== NUCB2 – Nucleobindin 2 in Bos taurus ==

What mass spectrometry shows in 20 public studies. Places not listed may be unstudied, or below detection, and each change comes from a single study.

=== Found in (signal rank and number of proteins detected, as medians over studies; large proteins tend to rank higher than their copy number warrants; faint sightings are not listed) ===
- testis: rank 130 of 4400 (1 study)
- kefir (microbial community with Bos taurus): rank 46 of 390 (1 study)
- milk (Bos mutus with Bos taurus): rank 58 of 410 (1 study)
- cottage cheese (microbial community with Bos taurus): rank 79 of 700 (1 study)
- yogurt (microbial community with Bos taurus): rank 74 of 580 (1 study)
- submandibular gland: rank 210 of 3100 (1 study)
- sour cream (microbial community with Bos taurus): rank 76 of 400 (1 study)
- anterior pituitary: rank 250 of 3800 (1 study)
- milk: rank 82 of 410 (2 studies, 54 to 110)
- arcuate nucleus: rank 470 of 4300 (1 study)
- 4-6 cell embryo: rank 290 of 1600 (1 study)
- 8-12 cell embryo: rank 570 of 1600 (1 study)
- corpus luteum: rank 640 of 1700 (1 study)
- embryo: rank 720 of 1700 (1 study)
- granulosa cells: rank 1100 of 4100 (1 study)
- milk somatic cells: rank 850 of 1500 (1 study)
- rumen epithelium: rank 1300 of 3000 (1 study)
- blastocyst: rank 1200 of 2200 (2 studies, 990 to 1300)
- endometrial epithelial cells: rank 1200 of 1700 (1 study)
- myoblasts: rank 2200 of 4800 (1 study)
- kidney: rank 2900 of 5200 (1 study)

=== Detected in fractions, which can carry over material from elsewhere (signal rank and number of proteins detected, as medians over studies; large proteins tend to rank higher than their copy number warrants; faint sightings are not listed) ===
- milk, extracellular vesicles: rank 74 of 490 (1 study)
- bone, guanidine HCl extract: rank 120 of 620 (1 study)
- seminal plasma, extracellular vesicles: rank 280 of 1800 (1 study)

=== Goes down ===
- TNFα/IL-6/sIL-6R cytokines vs untreated — culture medium of knee articular cartilage explants from 1-2-week-old calves — 2x (n=3)
- injury plus cytokines vs untreated — culture medium of knee articular cartilage explants from 1-2-week-old calves — 2.1x (n=3)